LDHB (L-lactate dehydrogenase), Oryctolagus cuniculus [A0A5F9DPL1]

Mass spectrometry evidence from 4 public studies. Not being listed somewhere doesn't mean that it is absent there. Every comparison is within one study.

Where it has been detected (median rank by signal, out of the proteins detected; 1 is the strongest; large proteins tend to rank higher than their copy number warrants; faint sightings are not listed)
  heart left ventricle  no. 27 of 4300 (1 study)
  liver (Oryctolagus cuniculus with Rabbit haemorrhagic disease virus)  no. 110 of 1200 (1 study)
  liver  no. 130 of 1100 (1 study)
  seminal plasma  no. 200 of 460 (1 study)

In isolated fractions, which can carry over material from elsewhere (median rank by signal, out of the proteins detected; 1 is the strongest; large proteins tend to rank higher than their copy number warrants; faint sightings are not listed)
  brain, extracellular vesicles  no. 37 of 1600 (1 study)